**Mus musculus Rev3l DNA polymerase zeta catalytic subunit [Q61493]**

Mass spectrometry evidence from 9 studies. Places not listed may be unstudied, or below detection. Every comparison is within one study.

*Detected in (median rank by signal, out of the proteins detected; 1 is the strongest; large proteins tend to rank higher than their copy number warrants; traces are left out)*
cortical GFP-negative cells | #740 of 3900 (2 studies, 360 to 1100)
spermatocytes | #2000 of 7000 (1 study)
small intestine | #2400 of 6900 (1 study)
frontal cortex | #2400 of 4200 (1 study)
mammary tumor cells | #1900 of 2700 (1 study)
spermatogonia | #3400 of 7300 (1 study)
testis | #4900 of 8600 (1 study)
round spermatids | #4700 of 7000 (1 study)
kidney glomerulus | #5400 of 8800 (1 study)

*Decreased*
livers of adult female mice after 24 h fasting | hepatocyte Tsc1 knockout with RagA GTP vs wild type | 1.4-fold (n=4)
sorted male germ cells from mouse testis | round spermatids vs late diplotene spermatocytes | 2.4-fold (n=3)
sorted male germ cells from mouse testis | early diplotene vs late pachytene spermatocytes | quantified only in Late pachytene (n=3)

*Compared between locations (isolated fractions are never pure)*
Mus musculus | GFP-positive interneurons vs GFP-negative cells, both from sham mice | 2.3-fold lower (n=6)